## V5GZD5 (Putative hu li tai shao), Ixodes ricinus

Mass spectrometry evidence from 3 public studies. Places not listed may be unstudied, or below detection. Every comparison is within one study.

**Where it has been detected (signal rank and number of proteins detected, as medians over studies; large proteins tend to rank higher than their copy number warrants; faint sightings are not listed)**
* midgut | rank 91 of 820 (3 studies, 87 to 120)

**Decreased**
* two days of feeding vs unfed — midgut of Ixodes ricinus nymphs — 1.8× (n=3)
* fully fed vs unfed — midgut of Ixodes ricinus nymphs — 1.9× (n=3)
* 3 days of feeding vs unfed — midgut of adult female Ixodes ricinus ticks — 1.9× (n=3)
* 4 days after detachment vs unfed — midgut of adult female Ixodes ricinus ticks — 2.6× (n=3)
* 6 days after detachment vs unfed — midgut of adult female Ixodes ricinus ticks — 1.7× (n=3)
* 11 days after detachment vs unfed — midgut of adult female Ixodes ricinus ticks — 1.9× (n=3)